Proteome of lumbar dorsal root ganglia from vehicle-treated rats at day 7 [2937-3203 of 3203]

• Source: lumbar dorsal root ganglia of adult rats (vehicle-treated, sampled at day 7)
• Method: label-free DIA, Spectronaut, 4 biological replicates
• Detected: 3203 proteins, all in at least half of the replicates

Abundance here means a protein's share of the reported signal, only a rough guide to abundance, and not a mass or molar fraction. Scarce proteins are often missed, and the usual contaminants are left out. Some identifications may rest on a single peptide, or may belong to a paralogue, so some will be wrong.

DCC-interacting protein 13-beta (Appl2) [B4F779]: 30 ppm; WD repeat domain 11 (Wdr11) [D3Z9L5]: 30 ppm; C-Maf-inducing protein (Cmip) [A0A0G2JYB9]: 30 ppm; WD repeat-containing protein 7 (Wdr7) [Q9ERH3]: 30 ppm; Ankyrin repeat and MYND domain-containing 2 (Ankmy2) [A0A0G2K8N6]: 30 ppm; Myotubularin-related protein 9 (Mtmr9) [Q5XIN4]: 30 ppm; Serum paraoxonase/arylesterase 1 (Pon1) [P55159]: 30 ppm; Guanine nucleotide-binding protein subunit beta-5 (Gnb5) [P62882]: 30 ppm; Cilia- and flagella-associated protein 36 (Cfap36) [Q4V8E4]: 30 ppm; ATP synthase peripheral stalk subunit F6, mitochondrial (Atp5pf) [P21571]: 29 ppm; MMS19 homolog, cytosolic iron-sulfur assembly component (Mms19) [M0R6T4]: 29 ppm; Retinaldehyde dehydrogenase 3 (Aldh1a3) [Q8K4D8]: 29 ppm; COMM domain-containing protein 3 (Commd3) [Q6P9U3]: 29 ppm; Calcium-binding protein 39 (Cab39) [A0A0G2JZH0]: 29 ppm; Allograft inflammatory factor 1-like (Aif1l) [D3ZRD9]: 29 ppm; Casein kinase 2 alpha 2 (Csnk2a2) [B4F7A9]: 29 ppm; Cilia- and flagella-associated protein 20 (Cfap20) [A0A0H2UI05]: 29 ppm; Copine 2 (Cpne2) [F1M1L9]: 29 ppm; Phosphatidylinositol-3,4,5-trisphosphate-dependent Rac exchange factor 1 (Prex1) [D3ZS72]: 29 ppm; Signal transducer and activator of transcription (Stat2) [Q5XI26]: 29 ppm; Exocyst complex component 2 (Exoc2) [O54921]: 29 ppm; WD repeat domain phosphoinositide-interacting protein 2 (Wipi2) [Q6AY57]: 29 ppm; Extracellular superoxide dismutase [Cu-Zn] (Sod3) [Q08420]: 29 ppm; Alpha-mannosidase 2C1 (Man2c1) [Q5M9I2]: 29 ppm; Acyl-coenzyme A thioesterase 8 (Acot8) [Q8VHK0]: 28 ppm; Ankyrin repeat and FYVE domain-containing 1 (Ankfy1) [D4A1J6]: 28 ppm; Pentatricopeptide repeat domain 3 (Ptcd3) [A0A0G2JU15]: 28 ppm.
Cytochrome P450, family 2, subfamily s, polypeptide 1 (Cyp2s1) [D4A820]: 28 ppm; von Willebrand factor (Vwf) [F1M957]: 28 ppm; Adenosine deaminase (Ada) [Q920P6]: 28 ppm; Phosphatidylinositol-specific phospholipase C, X domain-containing 3 (Plcxd3) [D4A1H2]: 28 ppm; Triokinase/FMN cyclase (Tkfc) [Q4KLZ6]: 28 ppm; Protein tyrosine phosphatase domain-containing 1 (Ptpdc1) [A0A0G2KB18]: 28 ppm; von Willebrand factor A domain-containing 8 (Vwa8) [A0A0G2K3W1]: 28 ppm; H/ACA ribonucleoprotein complex subunit DKC1 (Dkc1) [P40615]: 28 ppm; Unconventional myosin-Id (Myo1d) [Q63357]: 28 ppm; Importin subunit alpha (Kpna6) [A0A0G2JZS1]: 28 ppm; Peptidyl-tRNA hydrolase 2 (Ptrh2) [Q5XI86]: 28 ppm; Threonine synthase-like 2 (Thnsl2) [Q5M7T9]: 28 ppm; WD repeat domain 82 (Wdr82) [M0R565]: 28 ppm; Insulin-like growth factor 2 receptor (Igf2r) [G3V824]: 27 ppm; DCN1-like protein (Dcun1d1) [A0A0G2K8D6]: 27 ppm; F-box only protein 7 (Fbxo7) [Q68FS3]: 27 ppm; C-Jun-amino-terminal kinase-interacting protein 3 (Mapk8ip3) [E9PSK7]: 27 ppm; Phosphoinositide 3-kinase regulatory subunit 4 (Pik3r4) [P0C0R5]: 27 ppm; cAMP-dependent protein kinase type I-beta regulatory subunit (Prkar1b) [P81377]: 27 ppm; Myoglobin (Mb) [Q9QZ76]: 27 ppm; Protein O-glucosyltransferase 3 (Poglut3) [Q566E5]: 27 ppm; Geranylgeranyl transferase type-2 subunit alpha (Rabggta) [Q08602]: 27 ppm; Prolyl 4-hydroxylase, transmembrane (P4htm) [D3ZJG3]: 27 ppm; G protein-coupled receptor 21 (Predicted), isoform CRA_a (Rabgap1) [D3ZX42]: 27 ppm; Protein phosphatase 1, regulatory subunit 21 (Ppp1r21) [F1LYZ8]: 27 ppm; Alpha-mannosidase (Man2b1) [Q6P762]: 27 ppm; UDP-N-acetylglucosamine pyrophosphorylase 1-like 1 (Uap1l1) [B5DEH4]: 27 ppm.
Mannose receptor, C type 1 (Mrc1) [D3ZD31]: 27 ppm; Fibromodulin (Fmod) [P50609]: 27 ppm; Engulfment and cell motility 2, ced-12 homolog (C. elegans), isoform CRA_b (Elmo2) [G3V982]: 27 ppm; RAB11-binding and LisH domain, coiled-coil and HEAT repeat-containing (Relch) [D3ZJ01]: 27 ppm; Sarcolemmal membrane-associated protein (Slmap) [P0C219]: 26 ppm; Transcription elongation factor SPT5 (Supt5h) [E9PTB2]: 26 ppm; Arf-GAP with SH3 domain, ANK repeat and PH domain-containing protein 1 (Asap1) [Q1AAU6]: 26 ppm; Multimerin 1 (Mmrn1) [D4A3E0]: 26 ppm; SH3 domain-containing kinase-binding protein 1 (Sh3kbp1) [Q925Q9]: 26 ppm; Serine/threonine-protein kinase MARK2 (Mark2) [O08679]: 26 ppm; SWI/SNF related, matrix associated, actin dependent regulator of chromatin, subfamily a, member 5 (Predicted), isoform CRA_a (Smarca5) [F1LNL2]: 26 ppm; TBC1 domain family, member 17 (Tbc1d17) [B1H264]: 26 ppm; Dual specificity calcium/calmodulin-dependent 3',5'-cyclic nucleotide phosphodiesterase 1C (Pde1c) [Q63421]: 26 ppm; Cytoplasmic FMR1-interacting protein 2 (Cyfip2) [A0A0G2JT63]: 26 ppm; Lethal(2) giant larvae protein homolog 1 (Llgl1) [Q8K4K5]: 26 ppm; Mitochondrial ribosomal protein S35 (Mrps35) [D4A9Z6]: 26 ppm; Importin subunit alpha (Kpna4) [Q56R17]: 26 ppm; Syndetin (Vps50) [F1LSG8]: 26 ppm; Hypoxanthine phosphoribosyltransferase (Prtfdc1) [B2RYS6]: 26 ppm; Vacuolar protein-sorting-associated protein 36 (Vps36) [P0C0A2]: 26 ppm; Serum amyloid P-component (Apcs) [P23680]: 26 ppm; A-kinase anchor protein 2 (Akap2) [Q5U301]: 26 ppm; Serine and arginine repetitive matrix 1 (Srrm1) [A0A0G2K4F6]: 26 ppm; Protein kinase C (Prkce) [F1LMV8]: 26 ppm; UDP-glucose 4-epimerase (Gale) [P18645]: 26 ppm; Signal recognition particle 19 (Srp19) [B2RZ66]: 26 ppm; DnaJ heat shock protein family (Hsp40) member C13 (Dnajc13) [D3ZN27]: 26 ppm.
Disabled homolog 2 (Dab2) [O88797]: 26 ppm; Di-N-acetylchitobiase (Ctbs) [Q01460]: 26 ppm; RAS protein activator-like 2 (Rasal2) [A0A0G2JTA7]: 26 ppm; Syntaxin 16 (Stx16) [A0A0G2K528]: 25 ppm; Calmodulin-regulated spectrin-associated protein 2 (Camsap2) [D4AEC2]: 25 ppm; BRISC and BRCA1-A complex member 1 (Babam1) [Q5XIJ6]: 25 ppm; Disks large homolog 2 (Dlg2) [Q63622]: 25 ppm; 3-phosphoinositide-dependent protein kinase 1 (Pdpk1) [O55173]: 25 ppm; ERI1 exoribonuclease family member 3 (Eri3) [A0A1B0GWR1]: 25 ppm; Spermatogenesis-defective protein 39 homolog (Vipas39) [Q5PQN6]: 25 ppm; WD repeat domain 37 (Wdr37) [D3ZQ02]: 25 ppm; Diacylglycerol kinase (Dgke) [A0A096UWG9]: 25 ppm; RCG37273, isoform CRA_a (Uqcc1) [Q32Q54]: 25 ppm; Dehydrogenase/reductase SDR family member 4 (Dhrs4) [Q8VID1]: 25 ppm; Phosphatidylinositol glycan anchor biosynthesis, class G (LOC100910143) [M0RDM7]: 25 ppm; Phosphofurin acidic cluster sorting protein 1 (Pacs1) [O88588]: 24 ppm; Coiled-coil domain-containing protein 93 (Ccdc93) [Q5BJT7]: 24 ppm; Receptor-type tyrosine-protein phosphatase alpha (Ptpra) [Q03348]: 24 ppm; Elongator complex protein 2 (Elp2) [Q496Z0]: 24 ppm; Peptidyl-prolyl cis-trans isomerase G (Ppig) [O55035]: 24 ppm; Methylthioribulose-1-phosphate dehydratase (Apip) [D3ZUI1]: 24 ppm; Centrin 2 (Cetn2) [G3V9W0]: 24 ppm; Tumor protein p53-binding protein 1 (Tp53bp1) [F1M842]: 24 ppm; Core histone macro-H2A (H2afy2) [B1WC28]: 24 ppm; Lymphocyte specific 1, isoform CRA_a (Lsp1) [Q4QQV6]: 24 ppm; Semaphorin 3B (Sema3b) [D3ZHJ3]: 24 ppm; Cytokine-like nuclear factor N-PAC (Glyr1) [Q5RKH0]: 24 ppm.
Sister chromatid cohesion protein PDS5 homolog B (Pds5b) [Q6TRW4]: 24 ppm; Complement factor I (Cfi) [Q9WUW3]: 24 ppm; Protein MEMO1 (Memo1) [Q4QQR9]: 24 ppm; Choline O-acetyltransferase (Chat) [P32738]: 24 ppm; Thioredoxin reductase-like selenoprotein T (Selenot) [Q1H5H1]: 23 ppm; Phospholysine phosphohistidine inorganic pyrophosphate phosphatase (Lhpp) [Q5I0D5]: 23 ppm; 1-phosphatidylinositol 4,5-bisphosphate phosphodiesterase beta-1 (Plcb1) [P10687]: 23 ppm; tRNA (guanine(26)-N(2))-dimethyltransferase (Trmt1) [A0A140UHW6]: 23 ppm; Nucleoporin NUP35 (Nup35) [Q68FY1]: 23 ppm; Solute carrier family 2, facilitated glucose transporter member 3 (Slc2a3) [Q07647]: 23 ppm; E3 ubiquitin-protein ligase RNF181 (Rnf181) [Q6AXU4]: 23 ppm; Deubiquitinating protein VCPIP1 (Vcpip1) [Q8CF97]: 23 ppm; Inositol polyphosphate-4-phosphatase type I A (Inpp4a) [Q62784]: 23 ppm; TAP-binding protein (Tapbp) [Q99JC6]: 23 ppm; Alpha-1-acid glycoprotein (Orm1) [P02764]: 23 ppm; TBC1 domain family, member 23 (Tbc1d23) [D4AAH9]: 23 ppm; Myosin light chain 1/3, skeletal muscle isoform (Myl1) [P02600]: 22 ppm; Inactive rhomboid protein 1 (Rhbdf1) [Q499S9]: 22 ppm; Aldo-keto reductase family 7 member A3 (Akr7a3) [P38918]: 22 ppm; Myosin-7 (Myh7) [P02564]: 22 ppm; Similar to RIKEN cDNA 2810055F11 (Predicted) (L3hypdh) [D3ZV91]: 22 ppm; Interleukin-6 receptor subunit beta (Il6st) [P40190]: 22 ppm; Nuclear pore complex protein Nup155 (Nup155) [P37199]: 22 ppm; Membrane-associated guanylate kinase, WW and PDZ domain-containing protein 1 (Magi1) [Q4L1J4]: 22 ppm; Acetyl-coenzyme A synthetase (Acss1) [D3ZZN3]: 21 ppm; Serine/threonine-protein kinase MRCK alpha (Cdc42bpa) [O54874]: 21 ppm; Rho GTPase-activating protein 35 (Arhgap35) [P81128]: 21 ppm.
Pantothenate kinase 4 (Pank4) [G3V7T3]: 21 ppm; Pinin, desmosome-associated protein (Pnn) [D3ZAY8]: 21 ppm; Cordon-bleu WH2 repeat protein-like 1 (Cobll1) [F1M124]: 21 ppm; Syntaxin-18 (Stx18) [Q68FW4]: 21 ppm; RAN-binding protein 2 (Ranbp2) [M0R3M4]: 21 ppm; SLIT-ROBO Rho GTPase-activating protein 2 (Srgap2) [D4A208]: 21 ppm; SET-binding factor 1 (Sbf1) [M0RAP5]: 21 ppm; RCG54895, isoform CRA_a (Reck) [A0A0G2JZ40]: 21 ppm; CCR4-NOT transcription complex, subunit 1 (Cnot1) [G3V7M0]: 21 ppm; Membrane-bound glycerophospholipid O-acyltransferase 2 (Mboat2) [Q3T1J2]: 20 ppm; Parp3 [Q5U2U3]: 20 ppm; Oxysterol-binding protein (Osbpl2) [Q5BK47]: 20 ppm; Myosin binding protein C, fast-type (Predicted) (Mybpc2) [D3ZA38]: 20 ppm; N-terminal EF-hand calcium-binding protein 1 (Necab1) [Q9ESB5]: 20 ppm; Tubulin gamma-1 chain (Tubg1) [P83888]: 20 ppm; Lipid droplet-regulating VLDL assembly factor AUP1 (Aup1) [A1L134]: 20 ppm; Methylmalonyl CoA epimerase (Mcee) [D4A197]: 20 ppm; RGD1562230 protein (RGD1562230) [B2RYN9]: 20 ppm; Transmembrane protein 176B (Tmem176b) [Q925D4]: 20 ppm; Similar to Protein Njmu-R1 (RGD1310429) [D3ZEJ9]: 20 ppm; Armadillo repeat containing 6 (Armc6) [B2RYL4]: 20 ppm; Complement C5 (C5) [P08650]: 19 ppm; Alpha-mannosidase (Man2a2) [A0A0G2JWG1]: 19 ppm; Thioredoxin, mitochondrial (Txn2) [P97615]: 19 ppm; Mitochondrial calcium uniporter (Mcu) [A0A0G2K059]: 19 ppm; ArfGAP with FG repeats 2 (Agfg2) [A0A0G2K7G2]: 19 ppm; Exocyst complex component 3 (Exoc3) [Q62825]: 19 ppm.
Disco-interacting protein 2 homolog C (Dip2c) [D3ZZB0]: 19 ppm; Dynein light chain Tctex-type 1 (Dynlt1) [Q9Z336]: 19 ppm; Non-specific serine/threonine protein kinase (Stk38l) [A4GW50]: 19 ppm; DnaJ homolog subfamily C member 8 (Dnajc8) [Q642C0]: 19 ppm; Glycerophosphocholine phosphodiesterase GPCPD1 (Gpcpd1) [Q80VJ4]: 19 ppm; Protein YIPF6 (Yipf6) [Q4QQU5]: 19 ppm; Guanylate cyclase soluble subunit beta-1 (Gucy1b1) [P20595]: 19 ppm; ER membrane protein complex subunit 10 (Emc10) [Q6AYH6]: 19 ppm; Fragile X messenger ribonucleoprotein 1 (Fmr1) [Q80WE1]: 18 ppm; Rabphilin-3A (Rph3a) [P47709]: 18 ppm; SOS Ras/Rac guanine nucleotide exchange factor 1 (Sos1) [D4A3T0]: 18 ppm; Nucleotide exchange factor SIL1 (Sil1) [Q6P6S4]: 18 ppm; Deoxyuridine 5'-triphosphate nucleotidohydrolase (Dut) [P70583]: 18 ppm; Centrosomal protein 192 (Cep192) [D4A3X0]: 18 ppm; Serine palmitoyltransferase 2 (Sptlc2) [Q3B7D2]: 18 ppm; Ubiquitin-conjugating enzyme E2 Z (Ube2z) [Q3B7D1]: 18 ppm; Ectonucleoside triphosphate diphosphohydrolase 5 (Entpd5) [Q6P6S9]: 18 ppm; Golgi autoantigen, golgin subfamily a, 1 (Predicted) (Golga1) [D4A6K4]: 18 ppm; Nuclear receptor binding protein (Nrbp1) [Q3SWT7]: 18 ppm; RWD domain-containing protein 1 (Rwdd1) [Q99ND9]: 18 ppm; Progestin and adipoQ receptor family member 4 (Paqr4) [Q568Z3]: 18 ppm; Eefsec protein (Eefsec) [B5DEJ5]: 18 ppm; Cleavage stimulation factor subunit 3 (Cstf3) [F1M4W7]: 18 ppm; Nucleoside-triphosphatase, cancer-related (Ntpcr) [D4A478]: 18 ppm; Solute carrier family 41 member 3 (Slc41a3) [A0A0G2K1G1]: 17 ppm; Glypican 6 (Gpc6) [A0A096MJY1]: 17 ppm; Vacuolar protein sorting-associated protein 33B (Vps33b) [Q63616]: 17 ppm.
DnaJ homolog subfamily C member 5 (Dnajc5) [P60905]: 17 ppm; Phosphoglucomutase-like protein 5 (Pgm5) [D3ZVR9]: 17 ppm; Excitatory amino acid transporter 1 (Slc1a3) [P24942]: 17 ppm; Tubulin beta chain (Tubb1) [M0R8B6]: 17 ppm; Sad1 and UNC84 domain-containing 1 (Sun1) [A0A0G2K016]: 17 ppm; RAB guanine nucleotide exchange factor (GEF) 1 (Predicted), isoform CRA_a (Rabgef1) [G3V631]: 17 ppm; Listerin E3 ubiquitin protein ligase 1 (Ltn1) [F1M9Q3]: 17 ppm; Microfibril associated protein 4 (LOC102553715) [D4A7W8]: 17 ppm; Protein OS-9 (Os9) [Q5RKH6]: 17 ppm; Zinc phosphodiesterase ELAC protein 2 (Elac2) [Q8CGS5]: 17 ppm; Myoferlin (Myof) [A0A0G2K695]: 16 ppm; Troponin T, fast skeletal muscle (Tnnt3) [A0A0G2JSW6]: 16 ppm; Secernin 3 (Scrn3) [A0A0G2K189]: 16 ppm; Mannose-1-phosphate guanylyltransferase regulatory subunit alpha (Gmppa) [Q5XIC1]: 16 ppm; Metastasis-associated protein MTA1 (Mta1) [Q62599]: 16 ppm; Citramalyl-CoA lyase, mitochondrial (Clybl) [Q5I0K3]: 16 ppm; Peroxisomal bifunctional enzyme (Ehhadh) [P07896]: 16 ppm; Peroxisomal biogenesis factor 3 (Pex3) [Q9JJK4]: 16 ppm; Transmembrane protease, serine 5 (Spinesin), isoform CRA_a (Tmprss5) [F1LSP0]: 16 ppm; Centromere/kinetochore protein zw10 homolog (Zw10) [Q4V8C2]: 16 ppm; Beta-adrenergic receptor kinase 1 (Grk2) [P26817]: 16 ppm; RALBP1-associated Eps domain-containing 1 (Reps1) [A0A0G2JZY3]: 16 ppm; Tetratricopeptide repeat domain 38 (Ttc38) [D4ACL2]: 15 ppm; NLR family member X1 (Nlrx1) [Q5FVQ8]: 15 ppm; Autophagy related 2B (Atg2b) [F1MAF8]: 15 ppm; Polyunsaturated fatty acid lipoxygenase ALOX15 (Alox15) [Q02759]: 14 ppm; Interferon-induced GTP-binding protein Mx2 (Mx2/Mx3) [P18589]: 14 ppm.
Tetraspanin (Tspan14) [D4A0Z1]: 14 ppm; RCG23529, isoform CRA_a (RGD1561590) [G3V7F6]: 14 ppm; Troponin C, skeletal muscle (Tnnc2) [Q304F3]: 14 ppm; Nuclear cap-binding protein subunit 1 (Ncbp1) [Q56A27]: 14 ppm; Troponin I, fast skeletal muscle (Tnni2) [P27768]: 14 ppm; Stromal interaction molecule 2 (Stim2) [D4A5X1]: 14 ppm; Small ribosomal subunit protein uS14 (Rps29) [P62275]: 13 ppm; Glia-derived nexin (Serpine2) [P07092]: 13 ppm; Ubiquitin-specific peptidase 35 (Usp35) [F1M8S4]: 13 ppm; Gamma-aminobutyric acid receptor-associated protein-like 1 (Gabarapl1) [Q0VGK0]: 13 ppm; GrpE protein homolog 1, mitochondrial (Grpel1) [P97576]: 13 ppm; Coagulation factor X (F10) [Q63207]: 13 ppm; Spectrin, beta, non-erythrocytic 5 (Sptbn5) [A0A0G2JY25]: 13 ppm; 1-phosphatidylinositol 4,5-bisphosphate phosphodiesterase gamma-1 (Plcg1) [P10686]: 13 ppm; Thyroid hormone receptor interactor 11 (Trip11) [D4ABD7]: 13 ppm; Metalloproteinase inhibitor 3 (Timp3) [P48032]: 13 ppm; Signal transducer and activator of transcription (Stat6) [Q1KQ07]: 13 ppm; T-cell immunomodulatory protein (Itfg1) [Q8R4E1]: 12 ppm; WD repeat-containing protein 91 (Wdr91) [B2RYI0]: 12 ppm; OTU deubiquitinase 7B (Otud7b) [D3ZH40]: 12 ppm; LIM domain-binding 3 (Ldb3) [A0A096MKD4]: 12 ppm; Ras-related protein Rab-34 (Rab34) [Q5U1Y1]: 12 ppm; Family with sequence similarity 114, member A2 (Fam114a2) [D3ZC89]: 12 ppm; RBR-type E3 ubiquitin transferase (Arih1) [D3ZXL1]: 11 ppm; Adhesion G protein-coupled receptor L3 (Adgrl3) [Q9Z173]: 11 ppm; SWI/SNF related, matrix associated, actin dependent regulator of chromatin, subfamily d, member 1 (Predicted) (Smarcd1) [D3ZBS9]: 11 ppm; GRAM domain-containing 1B (Gramd1b) [D3ZYJ5]: 11 ppm.
Dynactin subunit 5 (Dctn5) [G3V8C0]: 11 ppm; Bridging integrator 2 (Bin2) [Q68FR2]: 10 ppm; A-kinase-anchoring protein 9 (Akap9) [A0A0G2K548]: 10 ppm; Galectin-5 (Lgals5) [P47967]: 10 ppm; Nucleoporin 37 (Nup37) [B1WBY6]: 10 ppm; 2-oxoadipate dehydrogenase complex component E1 (Dhtkd1) [Q4KLP0]: 10 ppm; RCG35999, isoform CRA_a (Smtn) [D4ABA5]: 10 ppm; Down syndrome critical region gene 3 (Predicted), isoform CRA_c (Vps26c) [E9PU42]: 10 ppm; Ethanolamine-phosphate cytidylyltransferase (Pcyt2) [O88637]: 10 ppm; Family with sequence similarity 120B (Fam120b) [A0A0G2K8J8]: 9.9 ppm; Pleckstrin (Plek) [Q4KM33]: 9.9 ppm; Copine-1 (Cpne1) [D4A1R8]: 9.3 ppm; DnaJ homolog subfamily C member 16 (Dnajc16) [Q5FVM7]: 9.1 ppm; Kinesin-like protein (Kif3b) [D3ZI07]: 8.7 ppm; Leucine-rich repeat neuronal protein 1 (Lrrn1) [Q32Q07]: 8.2 ppm; Syntaxin-2 (Stx2) [P50279]: 8.2 ppm; Myomesin 2 (Myom2) [G3V7K1]: 8.1 ppm; Sorting nexin-17 (Snx17) [Q6AYS6]: 7.7 ppm; Peptidoglycan recognition protein 2 (Pglyrp2) [M0R485]: 7.5 ppm; RAS-related 2 (Rras2) [A0A0G2K508]: 7.2 ppm; Ubiquinone biosynthesis protein COQ9, mitochondrial (Coq9) [Q68FT1]: 7.2 ppm; Coagulation factor V (F5) [A0A0G2K3W2]: 6.8 ppm; Transcriptional repressor CTCF (Ctcf) [Q9R1D1]: 6.4 ppm; BRCA1-associated protein (Brap) [M0RBY8]: 5.7 ppm.